Derlin-1 (Derl1) in Mus musculus

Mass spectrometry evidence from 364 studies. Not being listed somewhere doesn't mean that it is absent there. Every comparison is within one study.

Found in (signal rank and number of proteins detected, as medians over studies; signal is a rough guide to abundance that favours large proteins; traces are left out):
• epididymal white adipose tissue — rank 550 of 6700 (2 studies, 270 to 830)
• blood myeloid cells — rank 820 of 6000 (1 study)
• liver-recruited macrophages — rank 740 of 4600 (1 study)
• pancreatic islets — rank 1000 of 8400 (3 studies, 450 to 2800)
• spinal cord macrophages — rank 1100 of 8400 (1 study)
• gonadal adipose tissue — rank 930 of 6400 (1 study)
• subcutaneous adipose tissue — rank 1100 of 8700 (1 study)
• tibialis anterior muscle — rank 700 of 3000 (1 study)
• IMG microglial cells — rank 1100 of 7700 (2 studies, 1100 to 1200)
• hepatoma cells — rank 1200 of 8600 (1 study)
• gonadal white adipocytes — rank 1100 of 7600 (1 study)
• peritoneal macrophages — rank 1100 of 6800 (1 study)
• bone marrow — rank 1200 of 7600 (2 studies, 970 to 1500)
• Hepa 1-6 cells — rank 1100 of 6100 (2 studies, 1000 to 1200)
• subcutaneous white adipose tissue — rank 1100 of 6100 (3 studies, 1100 to 1200)
• J774A.1 cells — rank 1100 of 5900 (1 study)
• MIN6 cells — rank 1400 of 8300 (1 study)
• lymph node fibroblastic reticular cells — rank 820 of 2800 (1 study)
• superior mesenteric artery — rank 780 of 2400 (1 study)
• C2C12 myotubes — rank 1000 of 3700 (4 studies, 850 to 1600)
• spleen — rank 1500 of 7500 (9 studies, middle half 990 to 2600)
• Paneth cells (Mus musculus with Salmonella enterica) — rank 1200 of 4600 (1 study)
• Paneth cells — rank 1200 of 4600 (1 study)
• cardiomyocytes — rank 1300 of 5500 (1 study)
• adipose tissue — rank 1400 of 6500 (1 study)
• microglia — rank 1400 of 6500 (6 studies, 880 to 3300)
• quadriceps muscle — rank 1200 of 4200 (2 studies)
• leukemia stem cells — rank 1400 of 6100 (2 studies, 1100 to 1800)
• BMA3.1A7 cells — rank 1400 of 5500 (1 study)
• bone marrow inflammatory monocytes — rank 1500 of 6700 (1 study)
• pancreatic epithelial cells — rank 1400 of 5400 (1 study)
• cultured microglia — rank 1600 of 7000 (1 study)
• γδT17 cells — rank 1500 of 6100 (1 study)
• brown adipose tissue — rank 1300 of 4600 (7 studies, 870 to 1700)
• intestinal epithelial cells — rank 1700 of 7300 (1 study)
• calvarial osteoblasts — rank 1400 of 4800 (1 study)
• RAW264.7 cells — rank 1500 of 5300 (3 studies, 1400 to 1800)
• stomach — rank 1800 of 7700 (3 studies, 1600 to 2600)
• brain endothelial cells — rank 1700 of 6400 (2 studies, 1100 to 2300)
• liver — rank 1600 of 5300 (62 studies, middle half 1100 to 2000)
• MEF cells — rank 1500 of 5100 (1 study)
• cancer-associated fibroblasts — rank 1600 of 5500 (1 study)
• embryonic fibroblasts — rank 1800 of 6400 (17 studies, middle half 1500 to 2600)
• pancreas — rank 1800 of 7000 (3 studies, 880 to 2100)
• thymus — rank 2000 of 7800 (3 studies, 1300 to 3600)
• skeletal muscle — rank 1300 of 3500 (10 studies, middle half 1300 to 1500)
• splenic red pulp macrophages — rank 1800 of 6400 (1 study)
• small intestine epithelium — rank 1500 of 4200 (2 studies, 1300 to 1600)
• immortalized bone marrow-derived macrophages — rank 1700 of 5700 (2 studies, 1500 to 2000)
• colon — rank 2000 of 7500 (5 studies, 900 to 2400)
• primary hepatocytes — rank 1700 of 4900 (2 studies, 1300 to 2100)
• granulosa cells — rank 1300 of 3200 (1 study)
• thoracic aorta — rank 2100 of 7900 (1 study)
• late 1-cell embryo — rank 1700 of 5200 (2 studies, 1600 to 1900)
• visceral adipose tissue — rank 1900 of 6300 (2 studies, 1300 to 2500)
• Neuro-2a cells — rank 1800 of 5200 (4 studies, 630 to 3500)
• alveolar macrophages — rank 1500 of 4000 (1 study)
• lung — rank 2200 of 7900 (7 studies, 1600 to 2700)
• triceps brachii muscle — rank 1100 of 2000 (1 study)
• MII oocytes — rank 1800 of 5200 (2 studies, 1600 to 2000)
• late 2-cell embryo — rank 1800 of 5200 (2 studies, 1600 to 2000)
• hippocampal neurons — rank 2200 of 7300 (2 studies, 2000 to 2400)
• activated B cells — rank 2300 of 7800 (2 studies, 2100 to 2400)
• cortex — rank 2100 of 6700 (1 study)
• gastrocnemius muscle — rank 1500 of 3400 (5 studies, 750 to 2100)
• bone marrow-derived macrophages — rank 2100 of 6200 (8 studies, middle half 1500 to 3000)
• hematopoietic progenitor cells — rank 2200 of 6600 (1 study)
• glomeruli — rank 2700 of 9700 (1 study)
• naive CD4+ T cells — rank 1800 of 4200 (2 studies, 1300 to 2200)
• AML12 cells — rank 2100 of 5800 (2 studies, 1500 to 2700)
• ovary — rank 2300 of 6900 (2 studies, 1700 to 2900)
• small cell lung cancer cells — rank 2100 of 5700 (1 study)
• BV-2 cells — rank 2200 of 6200 (3 studies, 2100 to 2200)
• primary neurons — rank 2700 of 9200 (1 study)
• intestinal organoids — rank 2100 of 5300 (2 studies, 1700 to 2400)
• sperm — rank 1800 of 4200 (3 studies, 1800 to 2900)
• left ventricle — rank 2100 of 5000 (2 studies, 1600 to 2600)
• soleus muscle — rank 2100 of 5000 (3 studies, 2000 to 3400)
• bone marrow-derived macrophages (Mus musculus with Mycobacterium avium) — rank 1400 of 2100 (1 study)
• cortical thymic epithelial cells — rank 1600 of 2900 (1 study)
• intestine — rank 2600 of 7800 (2 studies, 1800 to 3500)
• CD8+ T cells — rank 2400 of 6700 (10 studies, middle half 1700 to 2800)
• oocytes — rank 2100 of 4700 (2 studies, 1600 to 2500)
• induced regulatory T cells — rank 1900 of 3800 (1 study)
• Th17 cells — rank 1700 of 3100 (1 study)
• NIH-3T3 cells — rank 2100 of 4600 (4 studies, 1700 to 2500)
• jejunum — rank 2300 of 5400 (3 studies, 2200 to 2700)
• kidney — rank 2500 of 6600 (13 studies, middle half 2000 to 3000)
• ileum — rank 2500 of 6100 (1 study)
• reprogrammed hepatocytes — rank 2000 of 3800 (1 study)
• skin fibroblasts — rank 2400 of 5400 (1 study)
• lens fiber cells — rank 1600 of 2300 (1 study)
• large intestine — rank 2800 of 7300 (1 study)
• hepatocytes — rank 2000 of 3900 (5 studies, 680 to 3900)
• T cells — rank 2800 of 7400 (1 study)
• paw skin — rank 2700 of 6900 (2 studies, 2400 to 3000)
• pancreatic cancer cells — rank 2800 of 7100 (1 study)
• lung fibroblasts — rank 2800 of 7100 (1 study)
• testis — rank 2900 of 7800 (2 studies, 2200 to 3700)
• embryonic stem cells — rank 2500 of 5700 (10 studies, middle half 2100 to 2900)
• cardiac outflow tract — rank 2600 of 6200 (1 study)
• small intestine — rank 2800 of 6900 (1 study)
• cortical neurons — rank 2700 of 6500 (4 studies, 1600 to 3500)
• Th2 cells — rank 2900 of 7100 (1 study)
• kidney tubules — rank 2700 of 6100 (2 studies, 2300 to 3100)
• cytotoxic T cells — rank 2700 of 6400 (4 studies, 2000 to 3600)
• immortalized macrophages — rank 2500 of 4900 (1 study)
• brain — rank 2900 of 6700 (13 studies, middle half 2600 to 3800)
• hippocampus — rank 2800 of 6300 (14 studies, middle half 2400 to 3300)
• heart — rank 2500 of 4900 (9 studies, middle half 2400 to 3100)
• right ventricle — rank 2500 of 4800 (2 studies, 1600 to 3300)
• colon epithelial cells — rank 2200 of 3900 (2 studies, 1600 to 2900)
• CD4+ T cells — rank 3100 of 7200 (4 studies, 2500 to 4800)
• muscle — rank 2200 of 3500 (1 study)
• lung neutrophils — rank 2300 of 3800 (1 study)
• aorta — rank 2500 of 4600 (2 studies, 2300 to 2700)
• retina — rank 3000 of 6700 (4 studies, 2400 to 4000)
• heart left ventricle — rank 2200 of 3700 (2 studies, 1500 to 3000)
• proximal colon — rank 2900 of 5900 (1 study)
• embryo — rank 2800 of 5400 (2 studies, 2500 to 3000)
• distal colon — rank 2900 of 6000 (1 study)
• marginal zone B cells — rank 2700 of 4900 (1 study)
• splenic marginal zone B cells — rank 2700 of 4900 (1 study)
• T-cell blasts — rank 2500 of 4100 (1 study)
• GT1-7 cells — rank 2500 of 4200 (1 study)
• sciatic nerve — rank 3300 of 7100 (2 studies, 2900 to 3600)
• lineage-negative bone marrow cells — rank 2500 of 4000 (1 study)
• muscle stem cells — rank 3000 of 5900 (2 studies, 1700 to 4200)
• spleen B cells — rank 3000 of 5900 (2 studies, 2400 to 3600)
• gastruloids — rank 2800 of 5000 (1 study)
• hypothalamus — rank 3200 of 6700 (4 studies, 1800 to 3700)
• fibroblasts — rank 3100 of 6400 (2 studies, 3100 to 3200)
• back skin — rank 2400 of 3600 (1 study)
• spinal cord stem cell cultures — rank 2800 of 4900 (1 study)
• osteoclasts — rank 2400 of 3500 (1 study)
• gastric epithelial cells — rank 2600 of 4400 (1 study)
• circle of Willis — rank 2500 of 4000 (1 study)
• kidney glomerulus — rank 3800 of 8800 (1 study)
• glomerulus — rank 3500 of 7200 (2 studies, 3300 to 3600)
• blood basophils — rank 2500 of 3700 (1 study)
• pericytes — rank 2900 of 5000 (1 study)
• colon (Mus musculus with Citrobacter rodentium) — rank 2900 of 4700 (1 study)
• calvaria — rank 2800 of 4600 (1 study)
• AML cells — rank 3200 of 5600 (1 study)
• primary myoblasts — rank 3000 of 5000 (2 studies, 2100 to 4000)
• C2C12 cells — rank 3400 of 6100 (2 studies, 2400 to 4300)
• cerebellum — rank 3600 of 6900 (3 studies, 1600 to 4400)
• activated CD4+ T cells — rank 2900 of 4600 (2 studies, 2700 to 3200)
• B16 cells — rank 3300 of 5600 (1 study)
• neuroblastoma tumor — rank 4000 of 8200 (2 studies, 3700 to 4300)
• LM3 cells — rank 3400 of 5800 (1 study)
• tenocytes — rank 3600 of 6200 (1 study)
• round spermatids — rank 3600 of 6100 (2 studies, 2500 to 4700)
• dorsal root ganglion — rank 4300 of 8800 (2 studies, 3200 to 5500)
• LLC cells — rank 3500 of 5500 (1 study)
• head — rank 3700 of 5800 (1 study)
• femur — rank 3900 of 6200 (1 study)
• pancreatic cancer organoids — rank 3600 of 5100 (1 study)
• MutuDC cells — rank 4000 of 6400 (1 study)
• Ba/F3 cells — rank 3900 of 5700 (1 study)
• pelvis — rank 4000 of 6100 (1 study)
• liver sinusoidal endothelial cells — rank 4200 of 6500 (1 study)
• NSC-34 cells — rank 4200 of 6300 (1 study)
• colon epithelium (Mus musculus with Citrobacter rodentium) — rank 4200 of 6300 (1 study)
• spermatogonia — rank 4600 of 7300 (1 study)
• cortical astrocytes — rank 4500 of 6500 (1 study)
• mast cells — rank 4600 of 6600 (1 study)
• posterior presomitic mesoderm — rank 5000 of 7800 (1 study)
• podocytes — rank 4900 of 7400 (1 study)
• somites — rank 5000 of 7500 (1 study)
• B16-F10 cells — rank 5100 of 7400 (1 study)
• anterior presomitic mesoderm — rank 5200 of 7500 (1 study)
• thalamus — rank 6000 of 8800 (1 study)

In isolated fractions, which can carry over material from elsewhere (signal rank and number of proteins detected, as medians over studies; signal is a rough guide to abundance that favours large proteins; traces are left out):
• mesothelial cells, membranes — rank 530 of 6000 (1 study)
• bone marrow, membranes — rank 810 of 8500 (1 study)
• B16-F10 cells, protein aggregates — rank 330 of 1400 (1 study)
• liver, mitochondria — rank 550 of 2700 (1 study)
• brown adipocytes, mitochondria — rank 650 of 3200 (1 study)
• small intestinal epithelial cells, membranes — rank 950 of 6400 (1 study)
• liver, membranes — rank 650 of 2400 (1 study)
• skeletal muscle, soluble fraction — rank 890 of 3100 (1 study)
• liver, cytoplasm — rank 1400 of 6600 (1 study)
• hepatic stellate cells, membranes — rank 1100 of 3900 (1 study)
• gonadal white adipocytes, culture medium — rank 1800 of 6900 (1 study)

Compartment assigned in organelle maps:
• endoplasmic reticulum and golgi apparatus — E14TG2a cells

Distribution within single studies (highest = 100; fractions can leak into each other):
• liver 100, kidney 51, brain 25
• liver 100, kidney 83, brain 46
• gonadal adipose tissue 100, spleen 75, subcutaneous white adipose tissue 74, bone marrow 74, down to heart 18
• dorsal root ganglion 100, paw skin 99, sciatic nerve 54, dorsal spinal cord 41
• fractions of neural stem cells: nucleus 100, whole 75, cytosol 37
• fractions of 4T1 cells: blebbisomes 100, motile vesicles 81, 2800 g pellet 76, large extracellular vesicles 48, down to small extracellular vesicles 13

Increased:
• LPS + IL-4 stimulation vs naive — primary B cells from mouse lymph nodes, activated in culture — 2.2-fold (n=3)
• activated vs naive — primary B cells from mouse lymph nodes — 2.1-fold (n=3)
• CD3/CD28 activation for 48 h vs non-stimulated, empty vector — primary CD4+ T cells from mice transduced with an empty vector — 1.5-fold (n=4)
• wild-type C. rodentium-attached cells (6 dpi) vs uninfected — EpCAM+ colonic epithelial cells sorted from distal colon of C57BL/6 mice — 1.4-fold (n=3)
• CRM12 C. rodentium-attached cells (6 dpi) vs uninfected — EpCAM+ colonic epithelial cells sorted from distal colon of C57BL/6 mice — 1.4-fold (n=3)
• CYLD-deficient vs wild-type, day 3 of reprogramming — mouse embryonic fibroblasts and early iPSC colonies during reprogramming with Yamanaka factors — 1.7-fold (n=3)
• LB100 vs control shRNA without drug, both after 3 h telomere uncapping at 37 °C — TRF2ts Trf2-/-;p53-/- mouse embryonic fibroblasts — 1.8-fold (n=3)
• wild-type Citrobacter rodentium infection vs uninfected — intestinal epithelial cells isolated from the colon of mice — 1.3-fold (n=2)
• ethanol vs untreated, in Bbs4 knockout cells — mouse kidney medullary (KM) cells — quantified only in Bbs4 KO EtOH (n=3)
• high-fat diet, L-NAME and chronic hypoxia vs standard chow diet — left ventricle of adult mice — 1.7-fold (n=5)
• hepatocyte-specific HyD-LIR-Venus expression (Alb-Cre) vs HyD-LIR flox/flox control without Cre — livers of 5-week-old HyD-LIR flox/flox mice — 2.7-fold
• hepatocyte-specific Atg7 knockout vs control — cytoplasmic fraction of livers from 3-month-old C57BL/6 mice — 2.7-fold
• hepatocyte Atg7 knockout with p62 S351A vs control — cytoplasmic fraction of livers from 3-month-old C57BL/6 mice — 2.1-fold
• hepatocyte Atg7 knockout with p62 T352A vs control — cytoplasmic fraction of livers from 3-month-old C57BL/6 mice — 2.1-fold
• IL-4 and IL-33 vs untreated — cultured primary mouse mast cells — 1.5-fold (n=4)
• IgE, IL-4 and IL-33 vs untreated — cultured primary mouse mast cells — 2.4-fold (n=4)
• osmotic stress (sucrose 450 mosm/L, 24 h) vs control medium, both mock transfected — mouse embryonic fibroblast (MEF) cells — 2.2-fold (n=5)
• E15.5 vs E14 — neocortex lysate of CD-1 mice — 2-fold (n=3)
• beta-cell Vps41 knockout vs floxed control — pancreatic islets of female mice — 1.6-fold (n=3)
• chronic hypoxia vs standard chow diet (normoxia) — right ventricle of adult mice — 1.6-fold (n=4)
• early pachytene vs zygotene spermatocytes — sorted male germ cells from mouse testis — 1.6-fold (n=3)

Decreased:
• high-fat diet vs normal chow diet — interscapular brown adipose tissue of mice — 1.5-fold (n=4)
• Igf2 GGCT motif deletion vs wild type — C2C12 mouse myoblast cell lysates — 1.8-fold
• Acly shRNA knockdown vs control — mouse C3H10T1/2 cells — 1.8-fold (n=3)
• day 3 vs day 0 of reprogramming, CYLD-deficient — mouse embryonic fibroblasts and early iPSC colonies during reprogramming with Yamanaka factors — 1.6-fold (n=3)
• CHIR99021 only (PD0325901 withdrawn) for 3 days vs 2iL — mouse E14Tg2a embryonic stem cells — quantified only in 2iL control (n=3)
• 8 weeks high-fat diet vs 8 weeks regular chow — epididymal visceral white adipose tissue of mice — 2.3-fold (n=5)
• 4 weeks high-fat diet then 4 weeks chow vs 8 weeks regular chow — epididymal visceral white adipose tissue of mice — 2.7-fold (n=5)
• LPS (6 h) vs untreated — immortalized mouse macrophages (wild type) — 3.4-fold (n=3)
• LPS (24 h) vs untreated — immortalized mouse macrophages (wild type) — 2.5-fold (n=3)
• 32 °C vs 37 °C, both in 350 mOsm/l medium — quiescent primary lung fibroblasts from mice, grown to confluence in culture — 1.5-fold (n=2)
• low arginine vs normal arginine medium, both with DMSO — mouse MBEC4 brain microvascular endothelial cells — 1.6-fold (n=3)
• low arginine vs normal arginine medium, both with GCN2iB — mouse MBEC4 brain microvascular endothelial cells — 1.8-fold (n=3)
• morula vs 8-cell embryo — mouse oocytes and preimplantation embryos — 1.6-fold (n=3)
• 14-week-old vs 4-week-old females — sciatic nerve of C57BL/6J mice — 1.5-fold (n=3)

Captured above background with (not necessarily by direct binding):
• astrocyte TurboID endfoot pull-down vs tdTomato control pull-down, both PBS-injected — streptavidin pull-downs of biotinylated proteins from isolated cortical blood vessels of adult mice with astrocyte-specific AAV expression — quantified only in TurboID PBS (n=3)
• PSD95 intrabody-TurboID vs control TurboID, wild-type mice, 6 months — biotinylated proteins captured from hippocampal CA1 pyramidal neurons of mice — 2.5-fold (n=4)
• HRP-coated bead phagosome labeling vs BSA-coated bead (no HRP) control — phagosome lumen proximity-labeling pull-downs from immortalized mouse bone marrow-derived macrophages — quantified only in HRP bead (n=3)
• probe 3ha-labelled enrichment vs no-probe control — streptavidin enrichments from pieces of mouse liver incubated with clickable probes — 2.1-fold (n=6)

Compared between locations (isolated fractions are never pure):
• MoVes vs small EVs — extracellular vesicles from mouse 4T1 breast cancer cells — 6.8-fold higher (n=3)
• brain capillary fraction vs whole brain lysate — Mus musculus — 1.9-fold higher (n=4)
• isolated brain endothelial cells vs full brain tissue — Mus musculus — 2.5-fold higher (n=4)
• dorsal spinal cord vs dorsal root ganglia — Mus musculus — 2.4-fold lower (n=6)
• RFP-positive vs reporter-negative cells — FACS-sorted cells from mouse embryonic stem cell-derived gastruloids — 1.6-fold higher (n=3)
• kidney vs brain — Mus musculus — 2.1-fold higher (n=2)
• kidney vs brain — Mus musculus — 1.8-fold higher (n=2)
• kidney vs liver, ZT4 — Mus musculus nuclear extract — 1.8-fold lower (n=3)
• kidney vs liver, ZT7 — Mus musculus nuclear extract — 3.3-fold lower (n=3)
• liver vs brain — Mus musculus — 4.1-fold higher (n=2)
• liver vs brain — Mus musculus — 2.1-fold higher (n=2)
• lung vs liver, ZT7 — Mus musculus nuclear extract — 1.8-fold lower (n=3)
• nucleus vs cytosol — mouse neural stem cells — 2.7-fold higher (n=4)
• epithelial cell-enriched fraction vs whole jejunum tissue — Mus musculus — 1.5-fold higher (n=9)